**Large ribosomal subunit protein uL2 (rplB), Bacteroides thetaiotaomicron [Q8A479]**

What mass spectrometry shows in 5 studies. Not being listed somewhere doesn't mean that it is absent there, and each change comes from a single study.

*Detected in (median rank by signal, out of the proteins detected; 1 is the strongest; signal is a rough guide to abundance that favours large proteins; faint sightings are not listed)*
* cultured cells	rank 110 of 1900 (4 studies, 52 to 210)
* cultured cells (Bacteroides thetaiotaomicron with Agathobacter rectalis)	rank 190 of 2000 (1 study)

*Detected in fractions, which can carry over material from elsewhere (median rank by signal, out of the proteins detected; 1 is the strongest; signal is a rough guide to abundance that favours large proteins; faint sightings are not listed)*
* cultured cells, membranes	rank 82 of 3200 (1 study)

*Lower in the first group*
* Bacteroides thetaiotaomicron VPI-5482 cultures in minimal medium | egg-white protein vs glucose as sole carbon source | 2.1× (n=3)
* Bacteroides thetaiotaomicron VPI-5482 cultures in minimal medium | mucin vs glucose as sole carbon source | 1.7× (n=3)
* Bacteroides thetaiotaomicron VPI-5482 cultures in minimal medium | soy protein vs glucose as sole carbon source | 1.7× (n=3)
* Bacteroides thetaiotaomicron VPI-5482 cultures in minimal medium | egg-white protein vs yeast protein as sole carbon source | 1.7× (n=4)